**Small molecules identified in whole wheat bread by LC-MS/MS**

Whole wheat bread, a food leavened by yeast fermentation, was extracted with ethanol and analysed by reversed-phase liquid chromatography with tandem mass spectrometry in positive ion mode. Compounds were named by matching their fragment spectra to reference libraries, so the list covers only a small, detectable subset of what bread contains.

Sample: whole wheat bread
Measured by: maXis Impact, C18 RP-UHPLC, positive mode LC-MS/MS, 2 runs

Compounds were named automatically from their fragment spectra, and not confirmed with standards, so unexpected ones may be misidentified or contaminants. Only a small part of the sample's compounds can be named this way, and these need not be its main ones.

Compound	Runs seen in
Phenylalanine	2/2
Tryptophan	2/2
Adenine	1/2
Enniatin B	1/2
Feruloylagmatine	1/2
Tyrosine	1/2

Feruloylagmatine is a hydroxycinnamic acid amide typical of wheat and other cereal grains. Enniatin B is a mycotoxin made by Fusarium fungi and is a known contaminant of wheat, so it likely came in with the grain rather than from the fermentation.